## PC 19:0_20:4

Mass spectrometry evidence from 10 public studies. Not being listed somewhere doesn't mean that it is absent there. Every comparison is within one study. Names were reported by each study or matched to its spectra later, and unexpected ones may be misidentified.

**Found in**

• liver (Mus musculus)	3 studies
• adrenal gland (Mus musculus)	1 study
• kidney (Mus musculus)	1 study
• skeletal muscle (Mus musculus)	1 study
• blood serum (Mus musculus)	1 study
• blood plasma (Mus musculus)	1 study
• heart (Mus musculus)	1 study
• liver tumor (Mus musculus)	1 study
• bone marrow-derived macrophages (Mus musculus)	1 study
• blood serum (Rattus norvegicus)	1 study
• blood plasma (Rattus norvegicus)	1 study
• heart (Rattus norvegicus)	1 study
• liver (Rattus norvegicus)	1 study

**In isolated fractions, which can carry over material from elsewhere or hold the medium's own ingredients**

• heart, mitochondria (Mus musculus)	1 study
• skeletal muscle, mitochondria (Mus musculus)	1 study

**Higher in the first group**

• serum of adult male C57BL/6 mice | high-fat diet vs chow diet, both with plain water | 2-fold (n=11)

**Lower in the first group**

• kidney of 8-10 week old male C57BL/6J mice | Fads2 knockout vs wild type | 3-fold (n=3)
• liver of 8-10 week old male C57BL/6J mice | Fads2 knockout vs wild type | 5.6-fold (n=3)
• skeletal muscle of 8-10 week old male C57BL/6J mice | Fads2 knockout vs wild type | 2.3-fold (n=3)